Saccharomyces cerevisiae MTC1 (Maintenance of telomere capping protein 1)

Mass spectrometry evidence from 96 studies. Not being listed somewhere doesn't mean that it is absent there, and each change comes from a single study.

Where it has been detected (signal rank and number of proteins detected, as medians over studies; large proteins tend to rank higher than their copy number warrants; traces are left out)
meiotic cells: #480 of 2600 (1 study)
colonies: #530 of 2500 (1 study)
cultured cells: #660 of 3000 (85 studies, middle half 520 to 800)

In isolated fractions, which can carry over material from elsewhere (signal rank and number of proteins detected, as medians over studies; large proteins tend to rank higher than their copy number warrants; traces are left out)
cultured cells, cytosol: #570 of 2600 (1 study)
cultured cells, soluble fraction: #590 of 2700 (2 studies, 560 to 620)
cultured cells, crude membranes: #720 of 3500 (1 study)
cultured cells, insoluble fraction: #750 of 3000 (2 studies, 660 to 830)
cultured cells, 78,000 g pellet: #820 of 2800 (1 study)
cultured cells, 24,000 g pellet: #990 of 3400 (1 study)

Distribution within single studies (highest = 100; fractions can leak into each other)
fractions of cultured cells: whole 100, crude membranes 43, carbonate-washed membranes 31, ER membranes, Rtn1 immunoisolation 15
fractions of cultured cells: 100 kDa filter retentate 100, 30 kDa filter retentate 16, 50 kDa filter retentate 16
fractions of cultured cells: cytosol 100, 78,000 g pellet 47, 24,000 g pellet 46, 12,000 g pellet 40, down to 6,000 g pellet 26

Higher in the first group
41°C for 4 h vs 25°C, in wild-type — Saccharomyces cerevisiae BY4741 cells grown in YPD — 2.5-fold (n=3)
tif51A-3 eIF5A mutant vs wild-type, both at 25°C — Saccharomyces cerevisiae BY4741 cells grown in YPD — 1.8-fold (n=3)
desiccated and rehydrated soluble fraction vs total lysate — clarified lysate of Saccharomyces cerevisiae BY4742 cells from log-phase culture — 1.6-fold (n=3)

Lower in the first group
10 mM 3-AT (15 min) vs untreated, monosome fraction — sucrose gradient fractions of formaldehyde-crosslinked cytoplasmic extracts from Saccharomyces cerevisiae BY4741 cells — 3.7-fold (n=4)

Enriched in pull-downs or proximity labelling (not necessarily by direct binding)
wild-type uS5-FTP pull-down vs FTP alone — FTP affinity purifications from Saccharomyces cerevisiae cells — quantified only in uS5 wild type (n=4)
Atg1-3GFP pull-down in atg11 deletion cells vs GFP alone — anti-GFP pull-downs from phosphate-starved (8 h) Saccharomyces cerevisiae cells — 8.1-fold (n=4)
ALFA-tagged Lcb1 lacking transmembrane helix 1 pull-down vs untagged control pull-down — anti-ALFA pull-downs from Saccharomyces cerevisiae cells — 3.8-fold (n=3)
Pex3-TurboID pull-down vs control without TurboID, both with 100 µM biotin for 3 h — streptavidin pull-downs from Saccharomyces cerevisiae cells overexpressing Pex3 under the TEF1 promoter, grown in YPAD with biotin — quantified only in Pex3-TurboID (n=3)
DestniID-Odc1 proximity labeling vs empty-vector control — streptavidin pull-downs of desthiobiotin-labeled proteins from Saccharomyces cerevisiae cells — quantified only in DestniID-Odc1 (n=3)

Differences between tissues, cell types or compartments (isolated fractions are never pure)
Elo3-isolated ER membranes vs whole cell lysate — Saccharomyces cerevisiae cells expressing Elo3 bait grown in SCD complete medium — 2-fold lower (n=3)
Rtn1-isolated ER membranes vs whole cell lysate — Saccharomyces cerevisiae cells expressing Rtn1 bait grown in SCD complete medium — 2.1-fold lower (n=3)

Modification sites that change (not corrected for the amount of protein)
S164 phosphorylation (P47018): nitrogen starvation vs exponential growth, wild type — Saccharomyces cerevisiae wild-type cells grown in synthetic dextrose complete medium — 2.7-fold lower (n=6)
S165 phosphorylation (P47018): rapamycin for 1 h vs untreated, in npr1 deletion cells — Saccharomyces cerevisiae cells grown in synthetic dextrose complete medium — 1.5-fold higher (n=3)
S195 phosphorylation (P47018): rapamycin for 1 h vs untreated, in npr1 deletion cells — Saccharomyces cerevisiae cells grown in synthetic dextrose complete medium — 4.6-fold higher (n=3)
S195 phosphorylation (P47018): nitrogen starvation vs exponential growth, wild type — Saccharomyces cerevisiae wild-type cells grown in synthetic dextrose complete medium — 3.6-fold higher (n=6)
S2 phosphorylation (P47018): rapamycin for 1 h vs untreated, in npr1 deletion cells — Saccharomyces cerevisiae cells grown in synthetic dextrose complete medium — 1.7-fold higher (n=3)
S273 phosphorylation (P47018): rapamycin for 1 h vs untreated, in npr1 deletion cells — Saccharomyces cerevisiae cells grown in synthetic dextrose complete medium — 1.7-fold lower (n=3)
S273 phosphorylation (P47018): nitrogen starvation vs exponential growth, wild type — Saccharomyces cerevisiae wild-type cells grown in synthetic dextrose complete medium — 1.8-fold lower (n=6)
S273 phosphorylation (P47018): starvation vs exponential growth — Saccharomyces cerevisiae BY4741 cells — 2.9-fold higher (n=2)
S337 phosphorylation (P47018): 8 days of starvation vs exponential growth, both untreated — Saccharomyces cerevisiae cells grown in SD medium — 13-fold lower (n=3)
S337 phosphorylation (P47018): starvation vs exponential growth — Saccharomyces cerevisiae BY4741 cells — 9.3-fold lower (n=2)
S339 phosphorylation (P47018): rim15 deletion vs wild type, both treated with rapamycin for 1 h — Saccharomyces cerevisiae cells grown in synthetic dextrose complete medium — 1.9-fold higher (n=3)
S340 phosphorylation (P47018): 8 days of starvation vs exponential growth, both untreated — Saccharomyces cerevisiae cells grown in SD medium — 41-fold lower (n=3)
S340 phosphorylation (P47018): heat shock vs exponential growth, both untreated — Saccharomyces cerevisiae cells grown in SD medium — 3.6-fold lower (n=3)
S340 phosphorylation (P47018): starvation vs exponential growth — Saccharomyces cerevisiae BY4741 cells — 5.4-fold lower (n=2)
S36 phosphorylation (P47018): rapamycin for 1 h vs untreated, in npr1 deletion cells — Saccharomyces cerevisiae cells grown in synthetic dextrose complete medium — 1.8-fold higher (n=3)
S36 phosphorylation (P47018): nitrogen starvation vs exponential growth, wild type — Saccharomyces cerevisiae wild-type cells grown in synthetic dextrose complete medium — 1.9-fold higher (n=6)
S436 phosphorylation (P47018): starvation vs exponential growth — Saccharomyces cerevisiae BY4741 cells — 2.1-fold higher (n=2)
S46 phosphorylation (P47018): nitrogen starvation vs exponential growth, wild type — Saccharomyces cerevisiae wild-type cells grown in synthetic dextrose complete medium — 2-fold higher (n=6)
S72 phosphorylation (P47018): rapamycin for 1 h vs untreated, in npr1 deletion cells — Saccharomyces cerevisiae cells grown in synthetic dextrose complete medium — 14-fold higher (n=3)
S72 phosphorylation (P47018): nitrogen starvation vs exponential growth, wild type — Saccharomyces cerevisiae wild-type cells grown in synthetic dextrose complete medium — 16-fold higher (n=6)
S75 phosphorylation (P47018): rapamycin for 1 h vs untreated, in npr1 deletion cells — Saccharomyces cerevisiae cells grown in synthetic dextrose complete medium — 3.9-fold higher (n=3)
S75 phosphorylation (P47018): nitrogen starvation vs exponential growth, wild type — Saccharomyces cerevisiae wild-type cells grown in synthetic dextrose complete medium — 3.2-fold higher (n=6)
S75 phosphorylation (P47018): starvation vs exponential growth — Saccharomyces cerevisiae BY4741 cells — 1.8-fold higher (n=2)
T266 phosphorylation (P47018): rim15 deletion vs wild type, both treated with rapamycin for 1 h — Saccharomyces cerevisiae cells grown in synthetic dextrose complete medium — 4-fold higher (n=3)
T266 phosphorylation (P47018): starvation vs exponential growth — Saccharomyces cerevisiae BY4741 cells — 3.1-fold higher (n=2)
T330 phosphorylation (P47018): 8 days of starvation vs exponential growth, both untreated — Saccharomyces cerevisiae cells grown in SD medium — quantified only in day 8 untreated (n=3)